== Rab43 – Ras-related protein Rab-43, Rattus norvegicus [Q53B90] ==

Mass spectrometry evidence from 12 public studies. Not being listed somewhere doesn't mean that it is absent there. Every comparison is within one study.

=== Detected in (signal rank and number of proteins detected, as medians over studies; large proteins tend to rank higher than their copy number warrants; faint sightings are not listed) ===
INS-1 832/13 cells — rank 1500 of 3200 (1 study)
liver — rank 2800 of 4100 (3 studies, 1900 to 3200)
kidney tubules — rank 3400 of 5900 (1 study)
NR8383 cells — rank 3500 of 6000 (1 study)
INS-1 cells — rank 3200 of 4600 (1 study)
kidney — rank 4200 of 7600 (2 studies, 3400 to 4900)
glomerulus — rank 4300 of 6200 (1 study)

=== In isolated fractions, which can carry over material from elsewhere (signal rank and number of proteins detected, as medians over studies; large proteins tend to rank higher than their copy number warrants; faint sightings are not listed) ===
brain, synaptic vesicles — rank 740 of 3200 (1 study)

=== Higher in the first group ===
angiotumoroids of primary rat breast tumor cells co-cultured with adipose-derived microvascular fragments in low-attachment culture vs spheroids of rat adipose-derived microvascular fragments grown in low-attachment culture; angiotumoroid (tumor cells plus microvascular fragments) vs microvascular fragment spheroid: 1.8x (n=4)
hippocampus of young (1.5-month-old) male rats; NHE6 knockout vs wild type: 1.3x (n=7)

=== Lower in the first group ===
membrane-enriched fraction of rat L6 myoblast cell line differentiated into myotubes; 3 days of differentiation vs undifferentiated myoblasts: 1.5x (n=3)
membrane-enriched fraction of rat L6 myoblast cell line differentiated into myotubes; 7-day myotubes vs undifferentiated myoblasts: 2x (n=3)
liver of adult female Wistar rats; pregnancy (day 18 of gestation) vs non-pregnant: 1.8x (n=7)